**Proteins remaining on InsP7-analog beads after InsP6 elution, from Arabidopsis thaliana shoot extract, compared with control beads**

InsP7 and related inositol pyrophosphates are signalling molecules in phosphate homeostasis and hormone signalling. Shoot extracts from 3-week-old Arabidopsis seedlings were incubated with beads carrying the non-hydrolysable InsP7 analog 5PCP-InsP5 or with control beads. After the bound proteins were eluted with excess InsP6, the beads themselves were digested to identify proteins that stayed attached, and these were compared between bead types.

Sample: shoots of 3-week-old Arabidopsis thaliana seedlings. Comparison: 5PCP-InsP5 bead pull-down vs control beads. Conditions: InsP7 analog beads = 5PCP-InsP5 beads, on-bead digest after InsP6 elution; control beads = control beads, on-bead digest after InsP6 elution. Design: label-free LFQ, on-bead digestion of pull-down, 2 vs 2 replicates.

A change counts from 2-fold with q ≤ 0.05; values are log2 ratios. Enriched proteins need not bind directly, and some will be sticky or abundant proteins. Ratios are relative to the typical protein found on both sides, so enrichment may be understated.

Of 690 proteins compared, 81 were enriched.

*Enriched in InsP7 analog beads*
{"gene": "NAA15", "protein_name": "N-terminal acetyltransferase A complex auxiliary subunit NAA15", "log2_fold_change": "+8.2", "replicates_agreeing": "2/2"}
{"gene": "LOS1", "protein_name": "Elongation factor 2", "log2_fold_change": "+4.4", "replicates_agreeing": "2/2"}
{"gene": "PPOX1", "protein_name": "Protoporphyrinogen oxidase 1, chloroplastic", "log2_fold_change": "+4.4", "replicates_agreeing": "2/2"}
{"gene": "ANN4", "protein_name": "Annexin D4", "log2_fold_change": "+4.0", "replicates_agreeing": "2/2"}
{"gene": "CRD1", "protein_name": "Magnesium-protoporphyrin IX monomethyl ester [oxidative] cyclase, chloroplastic", "log2_fold_change": "+2.9", "replicates_agreeing": "2/2"}
{"gene": "PME3", "protein_name": "Pectinesterase/pectinesterase inhibitor 3", "log2_fold_change": "+2.6", "replicates_agreeing": "2/2"}
{"gene": "At4g11175", "protein_name": "Translation initiation factor IF-1, chloroplastic", "log2_fold_change": "+2.0", "replicates_agreeing": "2/2"}
{"gene": "CSP41A", "protein_name": "Chloroplast stem-loop binding protein of 41 kDa a, chloroplastic", "log2_fold_change": "+1.9", "replicates_agreeing": "2/2"}
{"gene": "TL29", "protein_name": "Thylakoid lumenal 29 kDa protein, chloroplastic", "log2_fold_change": "+1.8", "replicates_agreeing": "2/2"}
{"gene": "At2g21390", "protein_name": "Coatomer subunit alpha-2", "log2_fold_change": "+1.8", "replicates_agreeing": "2/2"}
{"gene": "RPS19A/RPS19B", "protein_name": "Small ribosomal subunit protein eS19z", "log2_fold_change": "+1.7", "replicates_agreeing": "2/2"}
{"gene": "RPL22C", "protein_name": "Large ribosomal subunit protein eL22y", "log2_fold_change": "+1.6", "replicates_agreeing": "2/2"}
{"gene": "CSP41B", "protein_name": "Chloroplast stem-loop binding protein of 41 kDa b, chloroplastic", "log2_fold_change": "+1.5", "replicates_agreeing": "2/2"}
{"gene": "rps3", "protein_name": "Small ribosomal subunit protein uS3c", "log2_fold_change": "+1.5", "replicates_agreeing": "2/2"}
{"gene": "atpA", "protein_name": "ATP synthase subunit alpha, chloroplastic", "log2_fold_change": "+1.5", "replicates_agreeing": "2/2"}
{"gene": "ATPC1", "protein_name": "ATP synthase gamma chain 1, chloroplastic", "log2_fold_change": "+1.2", "replicates_agreeing": "2/2"}

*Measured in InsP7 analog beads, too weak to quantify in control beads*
{"gene_or_accession": "AT3G11470.1", "protein_name": "4-phosphopantetheinyl transferase superfamily", "replicates_detected": "2/2"}
{"gene_or_accession": "WRKY4", "protein_name": "Probable WRKY transcription factor 4", "replicates_detected": "2/2"}
{"gene_or_accession": "IPK", "protein_name": "Isopentenyl phosphate kinase", "replicates_detected": "2/2"}
{"gene_or_accession": "WRKY3", "protein_name": "Probable WRKY transcription factor 3", "replicates_detected": "2/2"}
{"gene_or_accession": "AT3G62010", "protein_name": "unknown protein", "replicates_detected": "2/2"}
{"gene_or_accession": "CFIS2", "protein_name": "Pre-mRNA cleavage factor Im 25 kDa subunit 2", "replicates_detected": "2/2"}
{"gene_or_accession": "PUMPKIN", "protein_name": "Uridylate kinase PUMPKIN, chloroplastic", "replicates_detected": "2/2"}
{"gene_or_accession": "NAA10", "protein_name": "N-terminal acetyltransferase A complex catalytic subunit NAA10", "replicates_detected": "2/2"}
{"gene_or_accession": "AT5G45500.2", "protein_name": "RNI-like superfamily protein", "replicates_detected": "2/2"}
{"gene_or_accession": "AT2G14045", "protein_name": "unknown protein", "replicates_detected": "2/2"}
{"gene_or_accession": "At3g06610", "protein_name": "DNA-binding enhancer protein-related", "replicates_detected": "2/2"}
{"gene_or_accession": "At1g55890", "protein_name": "Small ribosomal subunit protein mS78 (rPPR3a)", "replicates_detected": "2/2"}
{"gene_or_accession": "GRH1", "protein_name": "GRR1-like protein 1", "replicates_detected": "2/2"}
{"gene_or_accession": "LACS6", "protein_name": "Long chain acyl-CoA synthetase 6, peroxisomal", "replicates_detected": "2/2"}
{"gene_or_accession": "AT4G39150", "protein_name": "DNAJ heat shock N-terminal domain-containing protein", "replicates_detected": "2/2"}
{"gene_or_accession": "AFB3", "protein_name": "Protein AUXIN SIGNALING F-BOX 3", "replicates_detected": "2/2"}
{"gene_or_accession": "WRKY20", "protein_name": "Probable WRKY transcription factor 20", "replicates_detected": "2/2"}
{"gene_or_accession": "CKA4", "protein_name": "Casein kinase II subunit alpha-4, chloroplastic", "replicates_detected": "2/2"}
{"gene_or_accession": "PME68", "protein_name": "Probable pectinesterase 68", "replicates_detected": "2/2"}
{"gene_or_accession": "RFS6", "protein_name": "Probable galactinol--sucrose galactosyltransferase 6", "replicates_detected": "2/2"}
{"gene_or_accession": "CFIS1", "protein_name": "Pre-mRNA cleavage factor Im 25 kDa subunit 1", "replicates_detected": "2/2"}
{"gene_or_accession": "HCF107", "protein_name": "Protein high chlorophyll fluorescent 107", "replicates_detected": "2/2"}
{"gene_or_accession": "SKP1A/SKP1B", "protein_name": "SKP1-like protein 1A", "replicates_detected": "2/2"}
{"gene_or_accession": "STA1", "protein_name": "Protein STABILIZED1", "replicates_detected": "2/2"}
{"gene_or_accession": "NUDT21", "protein_name": "Nudix hydrolase 21, chloroplastic", "replicates_detected": "2/2"}
{"gene_or_accession": "AT5G06120", "protein_name": "ARM repeat superfamily protein", "replicates_detected": "2/2"}
{"gene_or_accession": "ANN2", "protein_name": "Annexin D2", "replicates_detected": "2/2"}
{"gene_or_accession": "ACX2", "protein_name": "Acyl-coenzyme A oxidase 2, peroxisomal", "replicates_detected": "2/2"}
{"gene_or_accession": "At5g03610", "protein_name": "GDSL esterase/lipase At5g03610", "replicates_detected": "2/2"}
{"gene_or_accession": "At1g13190", "protein_name": "RNA-binding (RRM/RBD/RNP motifs) family protein", "replicates_detected": "2/2"}
{"gene_or_accession": "rpl23-A", "protein_name": "Large ribosomal subunit protein uL23cz/uL23cy", "replicates_detected": "2/2"}
{"gene_or_accession": "AT3G47800.1", "protein_name": "Galactose mutarotase-like superfamily protein", "replicates_detected": "2/2"}
{"gene_or_accession": "GGPPS1/At2g18620", "protein_name": "Heterodimeric geranylgeranyl pyrophosphate synthase large subunit 1, chloroplastic", "replicates_detected": "2/2"}
{"gene_or_accession": "ATPC", "protein_name": "ATP synthase subunit gamma, mitochondrial", "replicates_detected": "2/2"}
{"gene_or_accession": "CSI1", "protein_name": "Protein CELLULOSE SYNTHASE INTERACTIVE 1", "replicates_detected": "2/2"}
{"gene_or_accession": "At1g12380", "protein_name": "unknown protein", "replicates_detected": "2/2"}
{"gene_or_accession": "MFP2", "protein_name": "Peroxisomal fatty acid beta-oxidation multifunctional protein MFP2", "replicates_detected": "2/2"}
{"gene_or_accession": "TH1", "protein_name": "Thiamine biosynthetic bifunctional enzyme TH1, chloroplastic", "replicates_detected": "2/2"}
{"gene_or_accession": "PAP12", "protein_name": "Probable plastid-lipid-associated protein 12, chloroplastic", "replicates_detected": "2/2"}
{"gene_or_accession": "TUBB9", "protein_name": "Tubulin beta-9 chain", "replicates_detected": "2/2"}
{"gene_or_accession": "RRP5", "protein_name": "rRNA biogenesis protein RRP5", "replicates_detected": "2/2"}
{"gene_or_accession": "UGT71C4", "protein_name": "Flavonol 3-O-glucosyltransferase UGT71C4", "replicates_detected": "2/2"}
{"gene_or_accession": "CSN4", "protein_name": "COP9 signalosome complex subunit 4", "replicates_detected": "2/2"}
{"gene_or_accession": "ACX1", "protein_name": "Peroxisomal acyl-coenzyme A oxidase 1", "replicates_detected": "2/2"}
{"gene_or_accession": "AIM1", "protein_name": "Peroxisomal fatty acid beta-oxidation multifunctional protein AIM1", "replicates_detected": "2/2"}
{"gene_or_accession": "AAC2", "protein_name": "ADP,ATP carrier protein 2, mitochondrial", "replicates_detected": "2/2"}
{"gene_or_accession": "LACS7", "protein_name": "Long chain acyl-CoA synthetase 7, peroxisomal", "replicates_detected": "2/2"}
{"gene_or_accession": "CYS6", "protein_name": "Cysteine proteinase inhibitor 6", "replicates_detected": "2/2"}
{"gene_or_accession": "At5g17670", "protein_name": "alpha/beta-Hydrolases superfamily protein", "replicates_detected": "2/2"}
{"gene_or_accession": "SCL14", "protein_name": "Scarecrow-like protein 14", "replicates_detected": "2/2"}
{"gene_or_accession": "AFB2", "protein_name": "Protein AUXIN SIGNALING F-BOX 2", "replicates_detected": "2/2"}
{"gene_or_accession": "At3g03570", "protein_name": "Protein of unknown function (DUF3550/UPF0682)", "replicates_detected": "2/2"}
{"gene_or_accession": "At1g29670", "protein_name": "GDSL esterase/lipase At1g29670", "replicates_detected": "2/2"}
{"gene_or_accession": "APX1", "protein_name": "L-ascorbate peroxidase 1, cytosolic", "replicates_detected": "2/2"}
{"gene_or_accession": "At1g62020", "protein_name": "Coatomer subunit alpha-1", "replicates_detected": "2/2"}
{"gene_or_accession": "CLPP5", "protein_name": "ATP-dependent Clp protease proteolytic subunit 5, chloroplastic", "replicates_detected": "2/2"}
{"gene_or_accession": "DRP2B/DRP2A", "protein_name": "Dynamin-2B", "replicates_detected": "2/2"}
{"gene_or_accession": "At1g62010", "protein_name": "Mitochondrial transcription termination factor family protein", "replicates_detected": "2/2"}
{"gene_or_accession": "WRKY33", "protein_name": "Probable WRKY transcription factor 33", "replicates_detected": "2/2"}
{"gene_or_accession": "At4g27740", "protein_name": "Protein yippee-like At4g27740", "replicates_detected": "2/2"}
{"gene_or_accession": "At2g38430", "protein_name": "unknown protein", "replicates_detected": "2/2"}
{"gene_or_accession": "FHY3", "protein_name": "Protein FAR-RED ELONGATED HYPOCOTYL 3", "replicates_detected": "2/2"}
{"gene_or_accession": "COI1", "protein_name": "Coronatine-insensitive protein 1", "replicates_detected": "2/2"}
{"gene_or_accession": "RECA", "protein_name": "DNA repair protein recA homolog 1, chloroplastic", "replicates_detected": "2/2"}
{"gene_or_accession": "TCHQD", "protein_name": "Glutathione S-transferase TCHQD", "replicates_detected": "2/2"}

The auxiliary subunit NAA15 of the N-terminal acetyltransferase A complex is the most strongly enriched protein, and its catalytic partner NAA10 is detected only on the analog beads. The transcription factors WRKY3 and WRKY4 and the F-box protein GRR1-like protein 1 also turn up only with the analog. Several chloroplast and ribosomal proteins are modestly enriched and may reflect tighter nonspecific retention of abundant shoot proteins.